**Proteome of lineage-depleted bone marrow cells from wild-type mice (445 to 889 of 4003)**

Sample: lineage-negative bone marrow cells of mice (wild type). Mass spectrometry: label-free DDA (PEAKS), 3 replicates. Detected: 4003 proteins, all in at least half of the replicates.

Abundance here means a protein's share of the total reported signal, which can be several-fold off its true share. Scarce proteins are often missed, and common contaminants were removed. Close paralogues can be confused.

445. Cct2: 0.035%
446. Fubp1: 0.035%
447. Stt3a: 0.035%
448. Ranbp2: 0.034%
449. Gspt1: 0.034%
450. Mtrex: 0.034%
451. Txnl1: 0.034%
452. Ranbp1: 0.034%
453. Hnrnph1: 0.034%
454. Iars1: 0.034%
455. Csrp1: 0.033%
456. Snrnp70: 0.033%
457. Ssr1: 0.033%
458. Rtcb: 0.033%
459. Hk1: 0.033%
460. Eif3d: 0.033%
461. Jchain: 0.033%
462. Zyx: 0.033%
463. Tagln2: 0.033%
464. Il16: 0.033%
465. Usp5: 0.032%
466. Dkc1: 0.032%
467. Tpp2: 0.032%
468. Blvrb: 0.032%
469. Rac1: 0.032%
470. Sf1: 0.032%
471. Tpp1: 0.032%
472. St13: 0.031%
473. Rpl13a: 0.031%
474. Psmd2: 0.031%
475. Fkbp3: 0.031%
476. Psap: 0.031%
477. Rhog: 0.031%
478. Cndp2: 0.031%
479. Upf1: 0.031%
480. Ncf2: 0.031%
481. Hmgn2: 0.03%
482. Ewsr1: 0.03%
483. Srsf7: 0.03%
484. Rpl37a: 0.03%
485. Adpgk: 0.03%
486. Ywhaz: 0.03%
487. Farsb: 0.03%
488. Atp2a2: 0.03%
489. Atp1a1: 0.03%
490. Adk: 0.03%
491. Arhgef1: 0.03%
492. Prdx5: 0.03%
493. Pak2: 0.029%
494. Hnrnpul1: 0.029%
495. Psmb1: 0.029%
496. Rpa1: 0.029%
497. Psmc1: 0.029%
498. Lasp1: 0.029%
499. Tcp1: 0.029%
500. Pdha1: 0.029%
501. Lmnb2: 0.029%
502. Psmd1: 0.029%
503. Nans: 0.029%
504. Mat2a: 0.029%
505. Copb1: 0.029%
506. Rnpep: 0.029%
507. Pdcd4: 0.029%
508. Ezr: 0.029%
509. Myo1f: 0.028%
510. Tmed10: 0.028%
511. Uba2: 0.028%
512. Rcc1: 0.028%
513. Acot7: 0.028%
514. Idh3a: 0.028%
515. Mmrn1: 0.028%
516. Hexa: 0.028%
517. Psma7: 0.028%
518. Ddx39b: 0.028%
519. Caprin1: 0.028%
520. Api5: 0.028%
521. Dock8: 0.028%
522. Uqcrc1: 0.028%
523. Cpne3: 0.027%
524. H1-0: 0.027%
525. Rars1: 0.027%
526. Ank1: 0.027%
527. Srm: 0.027%
528. Ppid: 0.027%
529. Suclg1: 0.027%
530. Nherf1: 0.027%
531. Hprt1: 0.027%
532. Kars1: 0.027%
533. Apex1: 0.027%
534. Pdhb: 0.027%
535. Dstn: 0.027%
536. Eif2s2: 0.027%
537. Arcn1: 0.027%
538. Pnp: 0.027%
539. Smchd1: 0.027%
540. Bin2: 0.026%
541. Adss2: 0.026%
542. Gnai2: 0.026%
543. Mtdh: 0.026%
544. Hmgb3: 0.026%
545. Lars1: 0.026%
546. Erap1: 0.026%
547. Trap1: 0.026%
548. Aldh18a1: 0.026%
549. Serpine2: 0.026%
550. Ostf1: 0.026%
551. Mta2: 0.026%
552. Rbbp7: 0.026%
553. Gm20431: 0.026%
554. Pnkp: 0.026%
555. Scp2: 0.026%
556. Dbnl: 0.025%
557. Tmem43: 0.025%
558. Rps6ka1: 0.025%
559. Ttn: 0.025%
560. Eif3g: 0.025%
561. H2ac20: 0.025%
562. Etf1: 0.025%
563. Actn1: 0.025%
564. Kctd12: 0.025%
565. Coro1b: 0.025%
566. Cdc37: 0.025%
567. Lamp2: 0.025%
568. Rsl1d1: 0.025%
569. Npc2: 0.025%
570. Cotl1: 0.025%
571. Rpl35a: 0.024%
572. Pyhin1: 0.024%
573. Dnajb11: 0.024%
574. Stom: 0.024%
575. Actl6a: 0.024%
576. Psip1: 0.024%
577. Nsfl1c: 0.024%
578. Ethe1: 0.024%
579. Cdc5l: 0.024%
580. Rbm14: 0.024%
581. Ctsh: 0.024%
582. Sars1: 0.024%
583. Diaph1: 0.024%
584. Septin7: 0.024%
585. Smarcc1: 0.024%
586. Cyb5r3: 0.024%
587. Vrk1: 0.024%
588. Atp5f1d: 0.023%
589. Dnaja1: 0.023%
590. Smc4: 0.023%
591. Oxct1: 0.023%
592. Mlec: 0.023%
593. Syne1: 0.023%
594. Hm13: 0.023%
595. Ndufs1: 0.023%
596. Tnnt3: 0.023%
597. Dpysl2: 0.023%
598. Atp5f1c: 0.023%
599. Eef1b: 0.023%
600. Metap2: 0.023%
601. Casp3: 0.023%
602. Inpp5d: 0.023%
603. Bub3: 0.023%
604. Padi4: 0.023%
605. Ddx46: 0.023%
606. Cand1: 0.023%
607. Edc4: 0.023%
608. Parp1: 0.023%
609. Usp14: 0.022%
610. Ilf3: 0.022%
611. Sec23ip: 0.022%
612. Hnrnpa3: 0.022%
613. Supt5h: 0.022%
614. Glb1: 0.022%
615. Psma3: 0.022%
616. Acta1: 0.022%
617. Snrpd2: 0.022%
618. Treml1: 0.022%
619. Adh5: 0.022%
620. Ndufv1: 0.022%
621. Itgb1: 0.022%
622. Twf2: 0.022%
623. Btf3: 0.022%
624. Tpt1: 0.022%
625. Nap1l4: 0.022%
626. Eif4h: 0.022%
627. Psma1: 0.021%
628. Polr2a: 0.021%
629. Hsph1: 0.021%
630. Mtco2: 0.021%
631. Gda: 0.021%
632. Mmp8: 0.021%
633. Cpox: 0.021%
634. Clic1: 0.021%
635. Myl11: 0.021%
636. Cd9: 0.021%
637. Cnn2: 0.021%
638. Irf2bp2: 0.021%
639. Cse1l: 0.021%
640. Eif5: 0.021%
641. Flii: 0.021%
642. Acaa1a: 0.021%
643. Uqcrfs1: 0.021%
644. Calm1: 0.021%
645. Tcea1: 0.021%
646. Capn1: 0.021%
647. Ddx3x: 0.021%
648. Lap3: 0.021%
649. Aimp1: 0.021%
650. Ubtf: 0.02%
651. Dlat: 0.02%
652. Spcs1: 0.02%
653. Wipf1: 0.02%
654. C1qbp: 0.02%
655. Psma2: 0.02%
656. Gm20390: 0.02%
657. Gfus: 0.02%
658. Rbm8a: 0.02%
659. Srp72: 0.02%
660. Dnaja2: 0.02%
661. Nudc: 0.02%
662. Cyba: 0.02%
663. Rps21: 0.02%
664. Coro1c: 0.02%
665. Spn: 0.02%
666. Atp5if1: 0.02%
667. Psma4: 0.02%
668. Lamp1: 0.02%
669. Rpl9: 0.02%
670. Pds5b: 0.02%
671. Smarcc2: 0.019%
672. Rplp1: 0.019%
673. Pds5a: 0.019%
674. Psmd7: 0.019%
675. Nsun2: 0.019%
676. F5: 0.019%
677. Syk: 0.019%
678. Tmed2: 0.019%
679. Capza2: 0.019%
680. Lgals3: 0.019%
681. Plin3: 0.019%
682. Ctsc: 0.019%
683. Sucla2: 0.019%
684. M6pr: 0.019%
685. Aifm1: 0.019%
686. Rps27: 0.019%
687. Anp32a: 0.019%
688. Cpsf6: 0.019%
689. Khdrbs1: 0.019%
690. Hsd17b4: 0.019%
691. Cd44: 0.019%
692. Rpl36a: 0.019%
693. Dazap1: 0.019%
694. Ass1: 0.018%
695. Cacybp: 0.018%
696. Gpd2: 0.018%
697. Ptbp3: 0.018%
698. Pld4: 0.018%
699. Chordc1: 0.018%
700. Pram1: 0.018%
701. Tra2b: 0.018%
702. Fn1: 0.018%
703. Luc7l2: 0.018%
704. Baz1b: 0.018%
705. Qars1: 0.018%
706. Ubap2l: 0.018%
707. Psmb7: 0.018%
708. Rbm25: 0.018%
709. Arhgef2: 0.018%
710. Prdx4: 0.018%
711. Sec61a1: 0.018%
712. Ctss: 0.018%
713. Aars1: 0.018%
714. Sh3kbp1: 0.018%
715. Asah1: 0.018%
716. Gstm1: 0.018%
717. Lgals9: 0.018%
718. Kpnb1: 0.018%
719. Clint1: 0.018%
720. Stt3b: 0.018%
721. Ide: 0.018%
722. Sf3a2: 0.018%
723. Cul3: 0.018%
724. Myo18a: 0.018%
725. Pgm1: 0.018%
726. Naga: 0.017%
727. Psmb3: 0.017%
728. Nolc1: 0.017%
729. Eif4a3: 0.017%
730. Eif2a: 0.017%
731. Cbx5: 0.017%
732. Ncor1: 0.017%
733. Srrt: 0.017%
734. Apmap: 0.017%
735. Smu1: 0.017%
736. Hmga1: 0.017%
737. Etfb: 0.017%
738. Grn: 0.017%
739. Ptgr1: 0.017%
740. Ranbp3: 0.017%
741. Prkcd: 0.017%
742. Agps: 0.017%
743. Selenbp1: 0.017%
744. Myh1: 0.017%
745. Spcs3: 0.017%
746. Fabp5: 0.017%
747. Gnb2: 0.017%
748. Fth1: 0.017%
749. Ola1: 0.017%
750. Abce1: 0.017%
751. Stat1: 0.017%
752. Anxa2: 0.017%
753. Tars1: 0.016%
754. Puf60: 0.016%
755. Tcof1: 0.016%
756. Hsd17b10: 0.016%
757. Csde1: 0.016%
758. Nmt1: 0.016%
759. Pafah1b1: 0.016%
760. Jpt2: 0.016%
761. Larp1: 0.016%
762. Ly6c2: 0.016%
763. Eif5b: 0.016%
764. Srsf5: 0.016%
765. Tcerg1: 0.016%
766. Acadvl: 0.016%
767. Mars1: 0.016%
768. Pdcd6ip: 0.016%
769. Impa1: 0.016%
770. Plbd1: 0.016%
771. Ccar2: 0.016%
772. Usp7: 0.016%
773. Snrnp40: 0.016%
774. Rab2a: 0.016%
775. Son: 0.016%
776. Ncapd2: 0.016%
777. Raver1: 0.016%
778. Ppm1g: 0.016%
779. Polr2b: 0.016%
780. Rtn4: 0.016%
781. Ap2m1: 0.016%
782. Galk1: 0.016%
783. Cdv3: 0.016%
784. Hnrnpr: 0.015%
785. Gatd3: 0.015%
786. Acads: 0.015%
787. Slc3a2: 0.015%
788. Ruvbl2: 0.015%
789. Hist2h3c1: 0.015%
790. Rrp1b: 0.015%
791. Ap2b1: 0.015%
792. Rcsd1: 0.015%
793. Abcf2: 0.015%
794. Phb2: 0.015%
795. Sap18: 0.015%
796. Celf2: 0.015%
797. Msh6: 0.015%
798. U2af1: 0.015%
799. Epb41: 0.015%
800. Napsa: 0.015%
801. Vwa5a: 0.015%
802. Hnrnpll: 0.015%
803. Rab11b: 0.015%
804. Idh3b: 0.015%
805. Abcf1: 0.015%
806. Tbcb: 0.015%
807. Tcirg1: 0.015%
808. Glod4: 0.015%
809. Rps27l: 0.015%
810. Bclaf1: 0.015%
811. Pitrm1: 0.015%
812. Lonp1: 0.015%
813. Slk: 0.015%
814. Lrrfip1: 0.015%
815. Tecr: 0.014%
816. Eif3f: 0.014%
817. Strap: 0.014%
818. Timp3: 0.014%
819. Surf4: 0.014%
820. Pglyrp1: 0.014%
821. Pgm2: 0.014%
822. Wars1: 0.014%
823. Sord: 0.014%
824. Dut: 0.014%
825. Ctsa: 0.014%
826. Fkbp2: 0.014%
827. Apeh: 0.014%
828. Ighg2b: 0.014%
829. Cdk2: 0.014%
830. Pfkl: 0.014%
831. Crip1: 0.014%
832. Gars1: 0.014%
833. Nomo1: 0.014%
834. Jpt1: 0.014%
835. Ilf2: 0.014%
836. Pdlim1: 0.014%
837. Sae1: 0.014%
838. Vav1: 0.014%
839. Atp1b3: 0.014%
840. Eif2s3x: 0.014%
841. Gatm: 0.014%
842. Snw1: 0.014%
843. Ssr4: 0.014%
844. Hk2: 0.014%
845. Nucb1: 0.014%
846. Srsf6: 0.014%
847. Lnpep: 0.014%
848. Stk4: 0.013%
849. Gtf2i: 0.013%
850. Acadm: 0.013%
851. Rap1b: 0.013%
852. Psmc2: 0.013%
853. Psmb6: 0.013%
854. Pnn: 0.013%
855. Nup155: 0.013%
856. Manba: 0.013%
857. Pdap1: 0.013%
858. Hdac1: 0.013%
859. Tmx3: 0.013%
860. Dnmt1: 0.013%
861. Dpp3: 0.013%
862. Cs: 0.013%
863. Mydgf: 0.013%
864. H3c2: 0.013%
865. Arpc4: 0.013%
866. Blmh: 0.013%
867. Copg2: 0.013%
868. Mzb1: 0.013%
869. Mtco1: 0.013%
870. Sf3a3: 0.013%
871. Tmpo: 0.013%
872. Iqgap2: 0.013%
873. Rdx: 0.013%
874. Snrpn: 0.013%
875. Prpf40a: 0.013%
876. Add3: 0.013%
877. Creg1: 0.013%
878. Xrn2: 0.013%
879. Psmd3: 0.013%
880. Chdh: 0.013%
881. Ap2a2: 0.013%
882. Anp32e: 0.013%
883. Arhgap17: 0.013%
884. Psma5: 0.013%
885. Glg1: 0.013%
886. Ascc3: 0.013%
887. Yars1: 0.013%
888. Rpa2: 0.013%
889. Emc10: 0.013%